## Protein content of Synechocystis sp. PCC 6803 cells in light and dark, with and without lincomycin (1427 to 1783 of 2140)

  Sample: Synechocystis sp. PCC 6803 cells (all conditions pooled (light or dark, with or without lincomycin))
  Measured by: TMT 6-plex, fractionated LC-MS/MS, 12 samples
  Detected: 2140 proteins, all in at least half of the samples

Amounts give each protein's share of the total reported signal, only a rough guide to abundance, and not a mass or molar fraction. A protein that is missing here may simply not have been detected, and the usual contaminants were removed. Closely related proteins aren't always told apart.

  sll0931 – Sll0931 protein — 140 ppm
  slr0681 – Slr0681 protein — 140 ppm
  slr1043 – Slr1043 protein — 140 ppm
  sll1289 – Sll1289 protein — 140 ppm
  sll1900 — 130 ppm
  slr0312 – NarL subfamily — 130 ppm
  slr1629 – Uncharacterized RNA pseudouridine synthase slr1629 — 130 ppm
  prfB – Peptide chain release factor 2 — 130 ppm
  sll1905 – Circadian input-output histidine kinase CikA — 130 ppm
  slr0064 – Putative RNA methyltransferase slr0064 — 130 ppm
  slr9101 — 130 ppm
  crtB – 15-cis-phytoene synthase — 130 ppm
  ssr3402 – Uncharacterized protein ssr3402 — 130 ppm
  obg – GTPase Obg — 130 ppm
  sepF – Cell division protein SepF — 130 ppm
  slr0677 – Putative biopolymer transport protein ExbB-like 2 — 130 ppm
  ubiX – Flavin prenyltransferase UbiX — 130 ppm
  sll0933 – Sll0933 protein — 130 ppm
  slr7094 – Slr7094 protein — 130 ppm
  slr0969 — 130 ppm
  slr1095 – Slr1095 protein — 130 ppm
  sll1683 — 130 ppm
  sll1103 – Sll1103 protein — 130 ppm
  slr1276 – Slr1276 protein — 130 ppm
  prs – Ribose-phosphate pyrophosphokinase — 130 ppm
  sll0162 – Sll0162 protein — 130 ppm
  bioF – Putative 8-amino-7-oxononanoate synthase — 130 ppm
  slr0408 – Slr0408 protein — 130 ppm
  slr1699 – Slr1699 protein — 130 ppm
  rsmA – Ribosomal RNA small subunit methyltransferase A — 130 ppm
  slr0468 – Slr0468 protein — 130 ppm
  sll1608 – Sll1608 protein — 130 ppm
  rpaA – DNA-binding dual master transcriptional regulator RpaA — 130 ppm
  dnaG – DNA primase — 130 ppm
  slr1336 – Ca(2+)/H(+) antiporter — 130 ppm
  sll0577 – Sll0577 protein — 130 ppm
  slr0303 – Slr0303 protein — 130 ppm
  tmk – Thymidylate kinase — 130 ppm
  slr6001 – histidine kinase — 130 ppm
  sll1773 – Putative quercetin 2,3-dioxygenase sll1773 — 130 ppm
  sll1538 — 130 ppm
  sll1906 – 44.5 kD bacteriochlorophyll synthase subunit — 130 ppm
  slr0885 – Slr0885 protein — 130 ppm
  slr1717 – Uncharacterized protein slr1717 — 130 ppm
  slr0251 – ABC transporter — 130 ppm
  sll0703 – Sll0703 protein — 130 ppm
  slr0818 – Slr0818 protein — 130 ppm
  slr1970 – Slr1970 protein — 120 ppm
  purE – N5-carboxyaminoimidazole ribonucleotide mutase — 120 ppm
  ftrV – Ferredoxin-thioredoxin reductase, variable chain — 120 ppm
  slr1704 – Slr1704 protein — 120 ppm
  pta – Phosphate acetyltransferase — 120 ppm
  slr1927 – Slr1927 protein — 120 ppm
  rsmI – Ribosomal RNA small subunit methyltransferase I — 120 ppm
  slr0328 – Putative low molecular weight protein-tyrosine-phosphatase slr0328 — 120 ppm
  mnmE – tRNA modification GTPase MnmE — 120 ppm
  rlmN – Probable dual-specificity RNA methyltransferase RlmN — 120 ppm
  slr0516 – Uncharacterized protein slr0516 — 120 ppm
  pyrF – Orotidine 5'-phosphate decarboxylase — 120 ppm
  sll0008 – Sll0008 protein — 120 ppm
  sll1524 – Sll1524 protein — 120 ppm
  mnmA – tRNA-specific 2-thiouridylase MnmA — 120 ppm
  rnz – Ribonuclease Z — 120 ppm
  sll0027 — 120 ppm
  slr1125 — 120 ppm
  slr0036 — 120 ppm
  sll1071 – Sll1071 protein — 120 ppm
  sll0318 – Sll0318 protein — 120 ppm
  sll1054 – Sll1054 protein — 120 ppm
  sll0325 – Sll0325 protein — 120 ppm
  spkD – Serine/threonine-protein kinase D — 120 ppm
  sll7044 – Sll7044 protein — 120 ppm
  slr1195 – Slr1195 protein — 120 ppm
  sll1656 – Sll1656 protein — 120 ppm
  slr1160 – Slr1160 protein — 120 ppm
  slr1071 – Slr1071 protein — 120 ppm
  rplU – Large ribosomal subunit protein bL21 — 120 ppm
  hisG – ATP phosphoribosyltransferase — 120 ppm
  sll1696 – Sll1696 protein — 120 ppm
  slr0864 – ABC transporter — 120 ppm
  slr0581 – Slr0581 protein — 120 ppm
  sll1350 – Sll1350 protein — 120 ppm
  slr0607 – Slr0607 protein — 120 ppm
  rpmC – Large ribosomal subunit protein uL29 — 120 ppm
  slr1570 – Slr1570 protein — 120 ppm
  slr0149 – Slr0149 protein — 120 ppm
  slr1403 – Slr1403 protein — 120 ppm
  sll0154 – Putative gluconeogenesis factor — 120 ppm
  sll0993 – Potassium channel — 120 ppm
  sll1297 — 120 ppm
  slr0941 – Slr0941 protein — 120 ppm
  slr0325 – Slr0325 protein — 120 ppm
  sll1702 – Ycf51-like protein — 120 ppm
  gloA – Probable lactoylglutathione lyase — 110 ppm
  cph1 – Phytochrome-like protein Cph1 — 110 ppm
  slr2081 — 110 ppm
  sll1545 — 110 ppm
  slr0688 – Slr0688 protein — 110 ppm
  slr1211 — 110 ppm
  slr0267 – Ribosome biogenesis GTPase A — 110 ppm
  sll0721 – Leukotoxin LtA — 110 ppm
  sll1233 – Sll1233 protein — 110 ppm
  sll0319 – Sll0319 protein — 110 ppm
  slr1507 – Slr1507 protein — 110 ppm
  slr1396 – Slr1396 protein — 110 ppm
  slr0634 – Slr0634 protein — 110 ppm
  slr1982 – CheY subfamily — 110 ppm
  slr0734 – Slr0734 protein — 110 ppm
  sll1193 – Sll1193 protein — 110 ppm
  sll0501 – Uncharacterized glycosyltransferase sll0501 — 110 ppm
  slr1383 – Slr1383 protein — 110 ppm
  slr0575 – Thylakoid membrane protein slr0575 — 110 ppm
  slr1177 – Slr1177 protein — 110 ppm
  sll2015 – Sll2015 protein — 110 ppm
  lipA1 – Lipoyl synthase 1 — 110 ppm
  slr2095 – Transposase — 110 ppm
  hisB – Imidazoleglycerol-phosphate dehydratase — 110 ppm
  slr1384 – Slr1384 protein — 110 ppm
  sll6060 – Sll6060 protein — 110 ppm
  sll0814 – Sll0814 protein — 110 ppm
  psb34 – Photosystem II assembly protein Psb34 — 110 ppm
  slr0233 – Thioredoxin-like protein slr0233 — 110 ppm
  slr1928 – Slr1928 protein — 110 ppm
  slr1324 – histidine kinase — 110 ppm
  sll0875 – Uncharacterized membrane protein sll0875 — 110 ppm
  slr0948 – Slr0948 protein — 110 ppm
  sll1879 – Ycf55-like protein — 110 ppm
  sll0254 – Sll0254 protein — 110 ppm
  slr0163 — 110 ppm
  slr0616 – Slr0616 protein — 110 ppm
  slr1515 – Slr1515 protein — 110 ppm
  slr0120 — 110 ppm
  slr6039 – Slr6039 protein — 110 ppm
  slr0903 – Uncharacterized protein slr0903 — 110 ppm
  slr1203 – Slr1203 protein — 110 ppm
  slr1420 – D-ribulose kinase — 110 ppm
  rnpA – Ribonuclease P protein component — 110 ppm
  sll0142 – Cation or drug efflux system protein — 110 ppm
  slr0915 – Endonuclease — 110 ppm
  kaiB3 – Circadian clock protein KaiB3 — 110 ppm
  sll0505 — 110 ppm
  sll0335 – Uncharacterized protein sll0335 — 110 ppm
  slr1677 – Slr1677 protein — 110 ppm
  sll1769 – Thylakoid protein sll1769 — 110 ppm
  ggtA – Osmoprotective compounds uptake ATP-binding protein GgtA — 110 ppm
  sll0470 – Sll0470 protein — 110 ppm
  slr1505 – Slr1505 protein — 100 ppm
  sll0071 – Sll0071 protein — 100 ppm
  slr2048 – Slr2048 protein — 100 ppm
  sll0546 – Uncharacterized protein sll0546 — 100 ppm
  sll0418 – 2-methyl-6-phytyl-1,4-hydroquinone methyltransferase — 100 ppm
  slr1235 – Slr1235 protein — 100 ppm
  sll0380 — 100 ppm
  slr0667 – Slr0667 protein — 100 ppm
  slr0865 – Slr0865 protein — 100 ppm
  rimM – Ribosome maturation factor RimM — 100 ppm
  slr2080 – Slr2080 protein — 100 ppm
  sll1200 – Sll1200 protein — 100 ppm
  slr1395 – Slr1395 protein — 100 ppm
  sll0779 – histidine kinase — 100 ppm
  ssl3549 – Ssl3549 protein — 100 ppm
  gpx1 – Hydroperoxy fatty acid reductase gpx1 — 100 ppm
  slr0236 – Slr0236 protein — 100 ppm
  trmFO – Methylenetetrahydrofolate--tRNA-(uracil-5-)-methyltransferase TrmFO — 100 ppm
  nrtC – Nitrate import ATP-binding protein NrtC — 100 ppm
  lipB – Octanoyltransferase — 100 ppm
  slr2115 – Slr2115 protein — 100 ppm
  slr0668 – Slr0668 protein — 100 ppm
  slr1628 – Slr1628 protein — 100 ppm
  sll1624 – Regulatory components of sensory transduction system — 100 ppm
  nadA – Quinolinate synthase — 100 ppm
  ssl0467 – Ssl0467 protein — 100 ppm
  sll0141 – Sll0141 protein — 100 ppm
  ccsB – Cytochrome c biogenesis protein CcsB — 100 ppm
  phaE – Poly(3-hydroxyalkanoate) polymerase subunit PhaE — 100 ppm
  pyrC – Dihydroorotase — 100 ppm
  slr1145 — 100 ppm
  slr0510 – Slr0510 protein — 100 ppm
  lpxC – UDP-3-O-acyl-N-acetylglucosamine deacetylase — 100 ppm
  slr1302 – Slr1302 protein — 100 ppm
  hhoB – Putative serine protease HhoB — 99 ppm
  slr0229 – Uncharacterized oxidoreductase slr0229 — 99 ppm
  radA – DNA repair protein RadA — 99 ppm
  sll0921 – NarL subfamily — 99 ppm
  spkF – Serine/threonine-protein kinase F — 99 ppm
  slr1391 – Slr1391 protein — 99 ppm
  folB – Probable dihydroneopterin aldolase — 98 ppm
  sll0100 – Probable hydrolase sll0100 — 98 ppm
  slr1462 – Slr1462 protein — 98 ppm
  sll1866 – L-threonylcarbamoyladenylate synthase — 97 ppm
  slr1098 – Slr1098 protein — 97 ppm
  prmC – Release factor glutamine methyltransferase — 97 ppm
  slr0615 – ABC transporter — 97 ppm
  sll1869 — 96 ppm
  slr0376 – Slr0376 protein — 96 ppm
  sll1258 – Sll1258 protein — 96 ppm
  slr0878 – Slr0878 protein — 95 ppm
  slr1788 – Slr1788 protein — 95 ppm
  slr1115 – Slr1115 protein — 95 ppm
  slr0309 – Uncharacterized methyltransferase slr0309 — 95 ppm
  trpD – Anthranilate phosphoribosyltransferase — 94 ppm
  ackA – Acetate kinase — 94 ppm
  sll0436 – Sll0436 protein — 94 ppm
  ssl2717 – Ssl2717 protein — 94 ppm
  slr0150 — 94 ppm
  ssr1527 – Molybdopterin synthase sulfur carrier subunit — 94 ppm
  sll1870 – ABC transporter — 94 ppm
  slr1534 – Putative carboxypeptidase slr1534 — 94 ppm
  sll0888 – Sll0888 protein — 93 ppm
  slr1210 – Slr1210 protein — 93 ppm
  slr1169 – Slr1169 protein — 93 ppm
  slr1232 – Slr1232 protein — 92 ppm
  ssl0410 – Ssl0410 protein — 92 ppm
  sll1349 — 92 ppm
  slr1162 – Slr1162 protein — 92 ppm
  slr2122 – Slr2122 protein — 92 ppm
  sll0066 – Sll0066 protein — 91 ppm
  sll0108 – Putative ammonium transporter sll0108 — 91 ppm
  slr1234 – Uncharacterized HIT-like protein slr1234 — 91 ppm
  sll5042 – Sll5042 protein — 91 ppm
  slr0545 – Auxin-induced protein — 91 ppm
  slr1415 – Slr1415 protein — 91 ppm
  cbiX – Sirohydrochlorin cobaltochelatase — 91 ppm
  slr0592 – Slr0592 protein — 91 ppm
  hypF – Carbamoyltransferase HypF — 90 ppm
  sll1601 – Sll1601 protein — 90 ppm
  sll0485 – NarL subfamily — 90 ppm
  rpoZ – DNA-directed RNA polymerase subunit omega — 90 ppm
  sll0615 – GDT1-like protein sll0615 — 90 ppm
  ssr2857 – Ssr2857 protein — 90 ppm
  slr1053 – Slr1053 protein — 89 ppm
  sll0300 — 89 ppm
  slr1977 – Slr1977 protein — 89 ppm
  trhO – tRNA uridine(34) hydroxylase — 89 ppm
  slr0491 – Slr0491 protein — 88 ppm
  sll0867 – Sll0867 protein — 88 ppm
  sll1686 – Sll1686 protein — 88 ppm
  slr0918 – Methionine aminopeptidase A — 88 ppm
  slr1778 – Slr1778 protein — 88 ppm
  slr0459 – Slr0459 protein — 88 ppm
  slr0913 – Slr0913 protein — 87 ppm
  slr1398 – Slr1398 protein — 87 ppm
  ssl7039 – Ssl7039 protein — 87 ppm
  sll5052 – Sll5052 protein — 87 ppm
  slr1081 – Slr1081 protein — 86 ppm
  sll0044 – Sll0044 protein — 86 ppm
  sll5066 – Sll5066 protein — 86 ppm
  adhA – Aldehyde reductase AdhA — 86 ppm
  slr1686 – Slr1686 protein — 85 ppm
  slr1340 – Slr1340 protein — 85 ppm
  slr0402 – dITP/XTP pyrophosphatase — 85 ppm
  slr1149 – ABC transporter — 85 ppm
  sll1395 — 84 ppm
  slr1851 – Uncharacterized protein slr1851 — 84 ppm
  ssl0241 — 84 ppm
  slr1664 – Slr1664 protein — 84 ppm
  slr0728 – Slr0728 protein — 84 ppm
  sll7028 – Sll7028 protein — 84 ppm
  sll1224 — 84 ppm
  slr0326 – Slr0326 protein — 84 ppm
  slr6011 – Slr6011 protein — 84 ppm
  slr1760 – Regulatory components of sensory transduction system — 83 ppm
  sll0412 – UPF0754 thylakoid membrane protein sll0412 — 83 ppm
  slr0971 – Slr0971 protein — 83 ppm
  slr0640 – histidine kinase — 83 ppm
  slr0583 – Slr0583 protein — 83 ppm
  sll1455 – Sll1455 protein — 83 ppm
  slr0748 – Slr0748 protein — 83 ppm
  slr1331 — 83 ppm
  ssl8003 – Uncharacterized protein — 83 ppm
  slr1282 – Transposase — 82 ppm
  ssl2823 — 82 ppm
  sll1003 – histidine kinase — 82 ppm
  slr0192 – Slr0192 protein — 82 ppm
  sll1938 – Sll1938 protein — 82 ppm
  sll1940 – Sll1940 protein — 82 ppm
  slr0407 – Slr0407 protein — 81 ppm
  slr0852 – Slr0852 protein — 81 ppm
  sll1104 — 81 ppm
  slr0239 — 81 ppm
  slr0081 – Sensory transduction protein RegX3 — 81 ppm
  slr1849 — 81 ppm
  coaD – Phosphopantetheine adenylyltransferase — 80 ppm
  slr2016 – Slr2016 protein — 80 ppm
  ssr1114 – Ssr1114 protein — 80 ppm
  ssr1766 – Ssr1766 protein — 80 ppm
  cpcF – Phycocyanin alpha phycocyanobilin lyase CpcF — 79 ppm
  sll1274 – Sll1274 protein — 79 ppm
  slr0682 – Histidinol dehydrogenase homolog — 79 ppm
  slr7014 – CRISPR-associated protein Cas6 C-terminal domain-containing protein — 79 ppm
  hypB – Hydrogenase maturation factor HypB — 79 ppm
  ddpX – D-alanyl-D-alanine dipeptidase — 79 ppm
  slr2103 – Slr2103 protein — 79 ppm
  slr0184 – Slr0184 protein — 78 ppm
  sll7078 – WYL domain-containing protein — 78 ppm
  sll0556 – Sll0556 protein — 78 ppm
  slr1206 – Slr1206 protein — 78 ppm
  sll0661 — 78 ppm
  sll0508 – Sll0508 protein — 78 ppm
  ssl1918 – Ssl1918 protein — 78 ppm
  slr1870 – Slr1870 protein — 78 ppm
  pdxA – 4-hydroxythreonine-4-phosphate dehydrogenase — 78 ppm
  dnaJ2 – Chaperone protein DnaJ 2 — 78 ppm
  purU – Formyltetrahydrofolate deformylase — 77 ppm
  thf1 – Protein Thf1 — 77 ppm
  sll1783 – Uncharacterized protein sll1783 — 76 ppm
  sll1280 – Sll1280 protein — 76 ppm
  rbfA – Ribosome-binding factor A — 76 ppm
  slr1052 – Slr1052 protein — 76 ppm
  slr1259 – Slr1259 protein — 76 ppm
  sll1752 – Sll1752 protein — 76 ppm
  sll0827 – Sll0827 protein — 76 ppm
  sll1477 – Sll1477 protein — 76 ppm
  rcp1 – Response regulator Rcp1 — 76 ppm
  slr0880 — 75 ppm
  slr6014 – Slr6014 protein — 75 ppm
  sll1612 — 75 ppm
  slr1694 – Activator of photopigment and puc expression — 75 ppm
  sll1062 – Sll1062 protein — 75 ppm
  ssl2065 — 75 ppm
  slr7010 – CRISPR-associated helicase Cas3 — 75 ppm
  slr1368 — 75 ppm
  slr0362 – Slr0362 protein — 74 ppm
  sll1571 – Sll1571 protein — 74 ppm
  slr1413 – Slr1413 protein — 74 ppm
  MgdE – Monoglucosyldiacylglycerol epimerase — 73 ppm
  ssl0312 – Ssl0312 protein — 73 ppm
  cysA – Sulfate/thiosulfate import ATP-binding protein CysA — 72 ppm
  queC – 7-cyano-7-deazaguanine synthase — 72 ppm
  slr1266 – Slr1266 protein — 72 ppm
  rnc1 – Ribonuclease 3 1 — 72 ppm
  slr0591 – Ribonucleoside-diphosphate reductase subunit beta — 72 ppm
  slr1478 – Slr1478 protein — 72 ppm
  sll1017 – Putative ammonium transporter sll1017 — 71 ppm
  slr0210 – histidine kinase — 71 ppm
  slr0937 – Slr0937 protein — 71 ppm
  slr1917 – Slr1917 protein — 71 ppm
  sll1037 – Sll1037 protein — 71 ppm
  sll0424 – Sll0424 protein — 71 ppm
  slr1748 – Slr1748 protein — 71 ppm
  slr1773 – Slr1773 protein — 70 ppm
  slr0656 – Slr0656 protein — 70 ppm
  sll1929 — 70 ppm
  slr1196 – Slr1196 protein — 70 ppm
  sll1664 – Sll1664 protein — 70 ppm
  tsaD – tRNA N6-adenosine threonylcarbamoyltransferase — 70 ppm
  slr0443 – Slr0443 protein — 70 ppm
  slr5088 – Slr5088 protein — 70 ppm
  sll1882 – Sll1882 protein — 69 ppm
  slr1134 – Slr1134 protein — 69 ppm
  murG – UDP-N-acetylglucosamine--N-acetylmuramyl-(pentapeptide) pyrophosphoryl-undecaprenol N-acetylglucosamine transferase — 69 ppm
  slr0245 – Uncharacterized protein slr0245 — 69 ppm
  truB – tRNA pseudouridine synthase B — 68 ppm
  sll1623 – ABC transporter — 68 ppm
  sll1652 – Sll1652 protein — 68 ppm
  sll1241 – Sll1241 protein — 68 ppm
  secE – Protein translocase subunit SecE — 68 ppm